# Nematocidal protein AidA (aidA) in Burkholderia cenocepacia

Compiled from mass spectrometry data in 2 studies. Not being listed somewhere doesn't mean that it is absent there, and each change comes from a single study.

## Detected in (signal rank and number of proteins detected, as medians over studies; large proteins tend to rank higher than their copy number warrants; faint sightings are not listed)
- cultured cells — rank 14 of 2200 (2 studies, 12 to 15)

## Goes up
- Burkholderia cenocepacia K56-2 whole cells grown in LB; pglL complemented vs pglL deletion: 2.7× (n=5)

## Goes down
- Burkholderia cenocepacia K56-2 whole cells grown in LB; pglL deletion vs wild type: 7.6× (n=5)
- Burkholderia cenocepacia K56-2 whole cells grown in LB; OGC deletion vs wild type: 9.2× (n=5)
- Burkholderia cenocepacia K56-2 whole cells grown in LB; pglL and OGC double deletion vs wild type: 5.6× (n=5)